mlaF (Intermembrane phospholipid transport system ATP-binding protein MlaF) in Escherichia coli

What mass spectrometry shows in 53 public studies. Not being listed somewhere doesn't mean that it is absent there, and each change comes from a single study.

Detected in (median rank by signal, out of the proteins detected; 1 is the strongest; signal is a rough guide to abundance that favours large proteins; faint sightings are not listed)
cultured cells [rank 910 of 1900 (42 studies, middle half 740 to 1100)]
cultured cells (Escherichia coli with Piromyces finnis) [rank 880 of 1600 (1 study)]
cultured cells (Escherichia coli with Escherichia virus T7) [rank 1200 of 2700 (1 study)]
biofilm [rank 1100 of 2100 (2 studies, 960 to 1200)]
cultured cells (Escherichia coli with Escherichia phage hildybeyeler) [rank 1200 of 2400 (1 study)]

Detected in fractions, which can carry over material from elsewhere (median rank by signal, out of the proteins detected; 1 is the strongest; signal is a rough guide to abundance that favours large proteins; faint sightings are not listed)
cultured cells, 40S particles [rank 150 of 1000 (1 study)]
cultured cells, 50S ribosomal particles [rank 170 of 860 (1 study)]
cultured cells, membrane vesicles, gradient fraction 4 [rank 280 of 2000 (1 study)]
cultured cells, membrane vesicles, gradient fraction 5 [rank 300 of 2000 (1 study)]
cultured cells, membrane vesicles, gradient fraction 3 [rank 280 of 1600 (1 study)]
cultured cells, 20S particles [rank 260 of 1100 (1 study)]
cultured cells, membrane vesicles, gradient fraction 6 [rank 380 of 2000 (1 study)]
cultured cells, membranes [rank 340 of 1600 (2 studies, 290 to 400)]
cultured cells, 30S ribosomal particles [rank 280 of 1000 (1 study)]
cultured cells, membrane vesicles, gradient fraction 11 [rank 460 of 1900 (1 study)]
cultured cells, membrane vesicles, gradient fraction 7 [rank 480 of 2000 (1 study)]
cultured cells, insoluble fraction [rank 540 of 2000 (2 studies, 510 to 570)]
cultured cells, membrane vesicles, gradient fraction 8 [rank 580 of 2000 (1 study)]

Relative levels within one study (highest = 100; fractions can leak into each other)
fractions of cultured cells: membrane vesicles, gradient fraction 4 100, membrane vesicles, gradient fraction 3 87, membrane vesicles, gradient fraction 5 85, membrane vesicles, gradient fraction 6 64, down to membrane vesicles, gradient fraction 8 37
fractions of cultured cells: Tris/Triton X-100-soluble fraction 100, Tris/SDS-soluble fraction 45

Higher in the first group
periplasmic hGH production (DsbA signal peptide) vs empty vector, in Escherichia coli W3110 Δrha cells carrying a rhamnose-inducible expression vector, grown in LB: 5.1-fold (n=3)
periplasmic hGH production (Hbp signal peptide) vs empty vector, in Escherichia coli W3110 Δrha cells carrying a rhamnose-inducible expression vector, grown in LB: 4.3-fold (n=3)
periplasmic hGH production (OmpA signal peptide) vs empty vector, in Escherichia coli W3110 Δrha cells carrying a rhamnose-inducible expression vector, grown in LB: 4.5-fold (n=3)
periplasmic hGH production (PhoA signal peptide) vs empty vector, in Escherichia coli W3110 Δrha cells carrying a rhamnose-inducible expression vector, grown in LB: 3.7-fold (n=3)
90 min outgrowth vs stationary phase (0 min), in Escherichia coli K-12 cells growing in LB: 1.8-fold (n=2)
nitroxoline-resistant mutant M1 vs wild type, in Escherichia coli ATCC 25922 grown to early stationary phase in Mueller-Hinton broth: 1.9-fold (n=4)
nitroxoline-resistant mutant M7 vs wild type, in Escherichia coli ATCC 25922 grown to early stationary phase in Mueller-Hinton broth: 1.6-fold (n=4)
nitroxoline-resistant mutant M10 vs wild type, in Escherichia coli ATCC 25922 grown to early stationary phase in Mueller-Hinton broth: 2.7-fold (n=4)

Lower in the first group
5x rnpA49 amplification vs rnpA49 parent, both at 40 C, in Escherichia coli K-12 MG1655 cultures: 1.3-fold (n=2)

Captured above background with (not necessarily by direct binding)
SecY-SPA pull-down vs control pull-down, in anti-FLAG pull-downs of peptidisc-reconstituted membrane proteome from Escherichia coli K-12 cells: quantified only in SecY bait (n=3)

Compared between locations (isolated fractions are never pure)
Tris/Triton X-100-soluble fraction vs Tris-soluble fraction, in Escherichia coli K-12 MG1655 cells grown in LB to early stationary phase: quantified only in Triton-soluble (n=3)